== Danio rerio acaa2 – 3-ketoacyl-CoA thiolase, mitochondrial ==

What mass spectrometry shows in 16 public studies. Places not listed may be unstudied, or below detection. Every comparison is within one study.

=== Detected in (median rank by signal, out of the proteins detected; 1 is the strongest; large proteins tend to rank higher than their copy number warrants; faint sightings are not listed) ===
* ventricle | no. 73 of 5000 (1 study)
* heart atrium | no. 35 of 830 (1 study)
* atrium | no. 96 of 5300 (1 study)
* heart | no. 46 of 1200 (1 study)
* liver | no. 130 of 3000 (2 studies, 63 to 190)
* heart ventricle | no. 100 of 440 (1 study)
* larval trunk | no. 530 of 5700 (1 study)
* larva | no. 430 of 3700 (2 studies, 410 to 450)
* eye | no. 460 of 2700 (1 study)
* endothelial cells | no. 420 of 2000 (1 study)
* testis | no. 360 of 1100 (1 study)
* embryo | no. 370 of 1000 (2 studies, 250 to 480)
* PAC2 cells | no. 1100 of 6400 (1 study)
* sperm | no. 1000 of 4700 (1 study)

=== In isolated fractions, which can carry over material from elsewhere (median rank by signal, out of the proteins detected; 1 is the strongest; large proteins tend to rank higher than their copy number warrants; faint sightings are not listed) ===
* skeletal muscle, mitochondria | no. 150 of 1100 (1 study)
* heart ventricle, decellularized extracellular matrix | no. 100 of 360 (1 study)